VIT_18s0001g07960 – Serine hydroxymethyltransferase, Vitis vinifera

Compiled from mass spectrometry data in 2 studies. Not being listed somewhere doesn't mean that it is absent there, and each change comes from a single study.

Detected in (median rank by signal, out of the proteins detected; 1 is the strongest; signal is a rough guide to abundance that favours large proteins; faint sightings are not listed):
leaf petiole (Vitis vinifera with Grapevine red blotch virus) [rank 460 of 4000 (1 study)]
leaf petiole [rank 560 of 3900 (1 study)]
berry mesocarp [rank 600 of 1400 (1 study)]
young leaf (Vitis vinifera with Grapevine red blotch virus) [rank 870 of 2400 (1 study)]
young leaf [rank 910 of 2400 (1 study)]
leaf (Vitis vinifera with Grapevine red blotch virus) [rank 1100 of 3000 (1 study)]
leaf [rank 1300 of 2900 (1 study)]

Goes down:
veraison vs pre-veraison, in berry mesocarp of Niagara Rosada grapevine: 8.9-fold (n=3)
post-veraison vs pre-veraison, in berry mesocarp of Niagara Rosada grapevine: quantified only in Pre-veraison (n=3)
post-veraison vs veraison, in berry mesocarp of Niagara Rosada grapevine: quantified only in Veraison (n=3)